Hmgb2 High mobility group protein B2, Mus musculus (entries 1 to 267 of 535)

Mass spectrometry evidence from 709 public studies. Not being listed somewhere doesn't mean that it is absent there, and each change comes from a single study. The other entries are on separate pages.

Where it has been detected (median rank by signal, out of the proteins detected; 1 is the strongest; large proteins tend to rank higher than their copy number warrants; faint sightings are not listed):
induced regulatory T cells; #7 of 3800 (1 study)
pluripotent stem cells; #19 of 7000 (1 study)
bone marrow inflammatory monocytes; #20 of 6700 (1 study)
bone marrow pro/pre-B cells; #16 of 4200 (1 study)
spinal cord macrophages; #23 of 8400 (1 study)
spermatocytes; #27 of 7000 (1 study)
splenic marginal zone B cells; #23 of 4900 (1 study)
marginal zone B cells; #23 of 4900 (1 study)
small cell lung cancer cells; #26 of 5700 (1 study)
pelvis; #28 of 6100 (1 study)
blood myeloid cells; #33 of 6000 (1 study)
lineage-negative bone marrow cells; #28 of 4000 (1 study)
leukemia stem cells; #36 of 6100 (2 studies, 27 to 44)
CGR8 cells; #36 of 6000 (1 study)
femur; #37 of 6200 (1 study)
lung neutrophils; #30 of 4000 (2 studies, 27 to 33)
spleen B cells; #36 of 5900 (2 studies, 29 to 44)
pre-B cells; #27 of 3000 (2 studies, 17 to 37)
natural killer cells; #34 of 4600 (2 studies, 24 to 43)
bone marrow monocytes; #33 of 4100 (1 study)
B cells; #43 of 6000 (3 studies, 39 to 390)
forearm bone; #46 of 6400 (1 study)
CD4+ T cells; #47 of 6100 (9 studies, middle half 10 to 100)
thymus; #57 of 7800 (3 studies, 40 to 64)
lymph node T cells; #54 of 7000 (1 study)
bone marrow neutrophils; #40 of 3700 (4 studies, 29 to 280)
Hoxb8 progenitor cells; #47 of 4800 (1 study)
Hoxb8-derived neutrophils; #44 of 3900 (1 study)
hematopoietic progenitor cells; #63 of 6600 (1 study)
BMA3.1A7 cells; #60 of 5500 (1 study)
MutuDC cells; #65 of 6400 (1 study)
γδT17 cells; #65 of 6100 (1 study)
bone marrow; #48 of 2600 (5 studies, 40 to 340)
MPC3 cells; #47 of 2500 (1 study)
LSK hematopoietic stem and progenitor cells; #37 of 1500 (1 study)
embryonic cerebral cortex; #77 of 6200 (2 studies, 48 to 110)
splenic red pulp macrophages; #80 of 6400 (1 study)
round spermatids; #80 of 6100 (2 studies, 73 to 86)
neural retina; #81 of 6200 (2 studies, 74 to 88)
calvaria; #70 of 4600 (1 study)
splenic CD4+ T cells; #43 of 1700 (1 study)
spinal cord stem cell cultures; #75 of 4900 (1 study)
rod photoreceptors; #36 of 1100 (1 study)
T cells; #80 of 5100 (4 studies, 39 to 260)
naive CD4+ T cells; #54 of 2300 (2 studies, 23 to 86)
spleen; #92 of 6100 (13 studies, middle half 60 to 140)
inhibitory forebrain neurons; #73 of 3800 (1 study)
lung adenocarcinoma cells; #92 of 5500 (1 study)
AML cells; #95 of 5600 (1 study)
posterior presomitic mesoderm; #110 of 7400 (1 study)
RAW264.7 cells (Mus musculus with Streptococcus suis); #70 of 2800 (1 study)
preMegE bone marrow progenitors; #86 of 4200 (1 study)
pancreatic cancer cells; #120 of 7100 (1 study)
naive CD8+ T cells; #98 of 4700 (2 studies, 75 to 120)
E0771 cells; #110 of 6000 (1 study)
blood basophils; #89 of 3700 (1 study)
cortical cultures (Mus musculus with Human alphaherpesvirus 1); #98 of 4100 (1 study)
Neuro-2a cells; #91 of 3500 (3 studies, 45 to 170)
NSC-34 cells; #120 of 6300 (1 study)
anterior presomitic mesoderm; #140 of 7500 (1 study)
cytotoxic T cells; #130 of 6600 (5 studies, 65 to 150)
T-cell blasts; #100 of 4100 (1 study)
CD8+ T cells; #130 of 6500 (15 studies, middle half 42 to 160)
activated T cells; #79 of 2300 (1 study)
spleen T cells; #96 of 3300 (1 study)
activated B cells; #150 of 7800 (2 studies, 100 to 190)
neuroblastoma tumor; #150 of 8200 (2 studies, 150 to 160)
blood progenitor cells; #150 of 8300 (1 study)
skin fibroblasts; #130 of 5400 (1 study)
monocytic MDSCs; #77 of 1900 (1 study)
pancreatic cancer organoids; #130 of 5100 (1 study)
Hoxb8-FL cells; #95 of 2600 (1 study)
pancreatic epithelial cells; #140 of 5400 (1 study)
IMG microglial cells; #170 of 7700 (2 studies, 150 to 200)
somites; #170 of 7500 (1 study)
preCFU-E bone marrow progenitors; #130 of 4400 (1 study)
cortical cultures; #110 of 2700 (2 studies, 92 to 120)
activated splenocytes; #150 of 5000 (1 study)
myeloid-derived suppressor cells; #39 of 340 (1 study)
neural progenitor cells; #100 of 2400 (3 studies, 80 to 190)
Th2 cells; #180 of 7200 (2 studies, 92 to 270)
bone marrow stromal cells; #61 of 800 (1 study)
head; #160 of 5800 (1 study)
CLU177 cells; #140 of 4100 (1 study)
embryonic stem cells; #150 of 4900 (26 studies, middle half 94 to 250)
MEF cells; #160 of 5100 (1 study)
J774A.1 cells; #130 of 3200 (2 studies, 110 to 140)
cortical projection neurons; #85 of 1400 (1 study)
peritoneal macrophages; #190 of 6800 (1 study)
liver-recruited macrophages; #160 of 4600 (1 study)
RAW264.7 cells; #150 of 3800 (6 studies, 80 to 500)
neural stem cells; #140 of 3600 (4 studies, 52 to 550)
spermatogonia; #190 of 5900 (2 studies, 97 to 290)
peritoneal exudate cells; #170 of 4700 (1 study)
Ba/F3 cells; #180 of 4900 (3 studies, 140 to 270)
retina; #150 of 3000 (16 studies, middle half 83 to 240)
oocytes and preimplantation embryos; #140 of 2600 (1 study)
paw skin; #240 of 6900 (2 studies, 230 to 240)
kidney abscess (Mus musculus with Staphylococcus aureus); #130 of 2100 (1 study)
mast cells; #230 of 6600 (1 study)
bone marrow-derived dendritic cells; #160 of 2900 (2 studies, 120 to 200)
retinal progenitor cells; #200 of 4700 (1 study)
fetal liver HSPCs; #180 of 3800 (1 study)
sublingual gland; #180 of 3900 (1 study)
cancer-associated fibroblasts; #220 of 5500 (1 study)
LM3 cells; #230 of 5800 (1 study)
cortical GFP-negative cells; #190 of 3900 (2 studies, 140 to 240)
cardiac outflow tract; #250 of 6200 (1 study)
intestine; #240 of 6000 (4 studies, 120 to 1100)
Th17 cells; #210 of 4600 (2 studies, 180 to 250)
blastocyst; #210 of 4200 (5 studies, 94 to 420)
BV-2 cells; #280 of 6000 (5 studies, 78 to 890)
mIMCD-3 cells; #260 of 5100 (2 studies, 170 to 340)
Paneth cells; #240 of 4600 (1 study)
immortalized bone marrow-derived macrophages; #240 of 4400 (5 studies, 44 to 300)
intestinal epithelial cells; #320 of 7300 (1 study)
intestinal organoids; #250 of 4600 (3 studies, 120 to 250)
osteoclasts; #220 of 3400 (1 study)
renal proximal tubule cells; #170 of 2000 (1 study)
CT26 cells; #170 of 2100 (1 study)
Paneth cells (Mus musculus with Salmonella enterica); #260 of 4600 (1 study)
bone marrow-derived dendritic cells (Mus musculus with Murine coronavirus); #200 of 2600 (1 study)
colon (Mus musculus with Citrobacter rodentium); #270 of 4700 (1 study)
neocortex; #290 of 5100 (1 study)
spinal cord neural stem cells; #300 of 5400 (1 study)
jejunum; #260 of 3600 (3 studies, 170 to 510)
dorsal root ganglion macrophages; #180 of 1900 (1 study)
bone marrow myeloid cells; #74 of 300 (1 study)
abscess interface (Mus musculus with Staphylococcus aureus); #200 of 2200 (1 study)
gastruloids; #310 of 5000 (1 study)
microglia; #330 of 5600 (10 studies, middle half 180 to 580)
mammary tumor cells; #230 of 2700 (1 study)
lens; #250 of 3100 (2 studies, 190 to 310)
GT1-7 cells; #280 of 3700 (1 study)
hepatoma cells; #420 of 8600 (1 study)
lung tumor-derived cells; #200 of 1800 (1 study)
synovial fluid; #200 of 2000 (1 study)
lung endothelial cells; #140 of 900 (1 study)
preosteoclasts; #340 of 5600 (1 study)
Pfa1 cells; #300 of 4100 (1 study)
testis; #340 of 5200 (9 studies, middle half 140 to 380)
hematopoietic stem cells; #190 of 1500 (3 studies, 100 to 680)
heart endothelial cells; #140 of 820 (1 study)
Pfa1 embryonic fibroblasts; #220 of 1900 (1 study)
colon crypt stem cells; #200 of 1600 (1 study)
embryonic fibroblasts; #350 of 4800 (24 studies, middle half 210 to 750)
Hepa 1-6 cells; #400 of 6100 (2 studies, 200 to 600)
MIN6 cells; #380 of 5600 (2 studies, 310 to 450)
AML12 cells; #330 of 4100 (3 studies, 110 to 680)
muscle stem cells; #400 of 5900 (2 studies, 230 to 580)
cone photoreceptors; #180 of 1100 (1 study)
skin; #280 of 2700 (3 studies, 240 to 420)
small intestine; #420 of 6000 (2 studies, 140 to 690)
distal colon; #420 of 6000 (1 study)
primary neurons; #530 of 9200 (1 study)
ML-1 cells; #460 of 7000 (1 study)
stomach; #490 of 7700 (3 studies, 320 to 1400)
colonic mucus; #220 of 1500 (1 study)
RIL-175 cells; #250 of 1900 (1 study)
NIH-3T3 cells; #380 of 4300 (9 studies, middle half 200 to 700)
EpH4 cells; #250 of 1800 (1 study)
Hoxb8-derived macrophages; #430 of 5100 (2 studies, 130 to 720)
ileum; #240 of 1600 (3 studies, 220 to 330)
skeletal muscle endothelial cells; #170 of 810 (1 study)
intestinal crypts; #390 of 4100 (1 study)
large intestine; #520 of 7300 (1 study)
B16-F10 cells; #530 of 7400 (1 study)
hepatocellular carcinoma tumor; #210 of 1100 (1 study)
cecum; #400 of 4200 (1 study)
J774A.1 cells (Mus musculus with Mycobacterium smegmatis); #130 of 430 (1 study)
colon absorptive progenitor cells; #260 of 1600 (1 study)
colon; #380 of 3400 (11 studies, middle half 310 to 480)
forepaw; #390 of 3500 (1 study)
MII oocytes; #480 of 5200 (3 studies, 460 to 860)
proximal colon; #520 of 5900 (1 study)
macrophages; #510 of 5500 (2 studies, 420 to 590)
forebrain excitatory neurons; #490 of 4700 (1 study)
intestinal dendritic cells; #170 of 580 (1 study)
embryo; #530 of 5400 (2 studies, 230 to 830)
small intestine epithelium; #480 of 4200 (2 studies, 290 to 660)
glomerular endothelial cells; #460 of 4000 (1 study)
C2C12 cells; #590 of 6100 (2 studies, 240 to 930)
kidney medullary cells; #490 of 4200 (1 study)
colon epithelial cells; #530 of 4700 (5 studies, 410 to 1000)
cochlea; #290 of 1300 (1 study)
fibroblasts; #640 of 6400 (2 studies, 280 to 1000)
lung; #580 of 5000 (21 studies, middle half 350 to 820)
brain endothelial cells; #450 of 3100 (7 studies, 240 to 2300)
colon secretory progenitor cells; #290 of 1100 (1 study)
immortalized macrophages; #510 of 3400 (2 studies, 480 to 530)
embryo head; #760 of 7400 (1 study)
ileum (Mus musculus with Schistosoma mansoni); #290 of 1100 (1 study)
back skin; #540 of 3600 (1 study)
cultured microglia; #760 of 7000 (1 study)
tenocytes; #720 of 6200 (1 study)
MC3T3 cells; #200 of 480 (1 study)
late 2-cell embryo; #670 of 5200 (2 studies, 580 to 750)
liver endothelial cells; #590 of 4100 (1 study)
lung tumor; #660 of 5000 (2 studies, 74 to 1200)
colon enterocytes; #360 of 1500 (1 study)
cortical thymic epithelial cells; #510 of 2900 (1 study)
saliva; #490 of 2700 (1 study)
PMJ2-R cells; #180 of 370 (1 study)
cortical neurons (Mus musculus with West Nile virus); #670 of 4800 (1 study)
alveolar macrophages; #610 of 4000 (1 study)
tail tendon; #470 of 2300 (1 study)
bone marrow-derived macrophages; #640 of 4300 (12 studies, middle half 480 to 800)
late 1-cell embryo; #710 of 5200 (2 studies, 550 to 880)
cortical neurons; #730 of 5500 (7 studies, 120 to 1100)
peritoneal mast cells; #690 of 4700 (1 study)
glomeruli; #1000 of 9700 (1 study)
KPK cells; #620 of 3700 (1 study)
glomerulus; #670 of 4200 (5 studies, 430 to 2100)
cardiac endothelial cells; #480 of 2100 (1 study)
liver sinusoidal endothelial cells; #840 of 6500 (1 study)
visceral adipose tissue; #980 of 8700 (1 study)
oocytes; #560 of 2800 (6 studies, 270 to 1700)
bEnd.3 cells; #780 of 5300 (2 studies, 660 to 910)
diaphragm; #840 of 6100 (1 study)
peripheral nerve; #590 of 2900 (1 study)
8-cell embryo; #530 of 2400 (3 studies, 500 to 860)
NCU10K cells; #680 of 3600 (1 study)
LLC cells; #850 of 5500 (1 study)
colon tuft cells; #340 of 830 (1 study)
morula; #580 of 2400 (4 studies, 370 to 760)
Y1 cells; #700 of 3400 (1 study)
mesangial cells; #700 of 3500 (1 study)
C2C12 myoblasts; #500 of 1700 (1 study)
kidney (Mus musculus with Mouse kidney parvovirus); #560 of 2100 (1 study)
gonadal white adipocytes; #1100 of 7600 (1 study)
forebrain; #1100 of 7600 (1 study)
back skin dermis; #550 of 1900 (1 study)
primary myoblasts; #910 of 5000 (2 studies, 740 to 1100)
tendon; #790 of 3600 (1 study)
dorsal root ganglion; #1200 of 8800 (2 studies, 760 to 1700)
epididymal white adipose tissue; #930 of 4800 (3 studies, 320 to 1000)
muscle satellite cells; #700 of 2700 (1 study)
submandibular gland; #840 of 3900 (1 study)
kidney glomerulus; #1300 of 8800 (1 study)
1-cell embryo; #610 of 2000 (2 studies, 490 to 730)
alveolar type 2 cells; #860 of 3700 (1 study)
iKras PDAC cells; #1000 of 5100 (1 study)
N9 microglia; #1200 of 6300 (1 study)
ear dermis; #650 of 2000 (1 study)
embryonic heart ventricle; #330 of 500 (1 study)
metaphase II oocytes; #590 of 1600 (1 study)
2-cell embryo; #710 of 2200 (1 study)
colon epithelium (Mus musculus with Citrobacter rodentium); #1200 of 6300 (1 study)
cerebellum; #1100 of 5500 (9 studies, middle half 280 to 1400)
full-grown oocytes; #880 of 3200 (2 studies, 620 to 1100)
bronchoalveolar lavage fluid; #690 of 1900 (2 studies, 280 to 1100)
B16 cells; #1200 of 5600 (1 study)
KP-1 cells; #980 of 3600 (1 study)
MH22a cells; #1300 of 6300 (1 study)
trachea; #600 of 1300 (1 study)
subcutaneous adipose tissue; #1300 of 6200 (2 studies, 1200 to 1500)
pancreas; #1400 of 7000 (3 studies, 1300 to 1800)
pancreatic islets; #1300 of 5900 (5 studies, 550 to 2900)
kidney; #1200 of 5200 (23 studies, middle half 820 to 1700)
ovary; #1400 of 6900 (2 studies, 460 to 2400)
4-cell embryo; #780 of 2000 (3 studies, 680 to 960)
kidney tubules; #1400 of 6100 (2 studies, 1000 to 1700)
kidney cortex; #760 of 1800 (1 study)
cardiomyocytes; #1400 of 5800 (2 studies, 960 to 1800)
brown adipose tissue; #1300 of 4700 (7 studies, 1000 to 3000)
pancreatic ductal adenocarcinoma xenograft (Homo sapiens with Mus musculus); #1000 of 2800 (1 study)
sciatic nerve; #1400 of 5500 (6 studies, 470 to 2500)